# PDI – Protein disulfide-isomerase in Zea mays [P52588]

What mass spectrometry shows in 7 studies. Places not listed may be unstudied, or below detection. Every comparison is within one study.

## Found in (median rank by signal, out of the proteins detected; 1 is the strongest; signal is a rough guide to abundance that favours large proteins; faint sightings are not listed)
- root — no. 300 of 980 (2 studies, 31 to 560)
- embryo — no. 690 of 1700 (1 study)
- callus — no. 690 of 1400 (1 study)
- leaf — no. 800 of 1200 (1 study)

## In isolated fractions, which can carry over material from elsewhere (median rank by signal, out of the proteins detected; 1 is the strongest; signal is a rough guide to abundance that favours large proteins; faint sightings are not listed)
- root apoplast, apoplastic fluid — no. 110 of 1200 (1 study)
- leaf, depleted of abundant proteins — no. 160 of 2100 (1 study)
- root, soluble fraction — no. 150 of 1100 (1 study)

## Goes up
- mature embryo vs immature embryo [mature zygotic embryos of maize Tuxpeño VS-535 vs immature zygotic embryos of maize Tuxpeño VS-535]: 2.1-fold (n=3)
- drought (10 days) vs well-watered, in inbred B73 [RuBisCO-depleted leaf extracts of maize inbred B73]: 1.5-fold (n=3)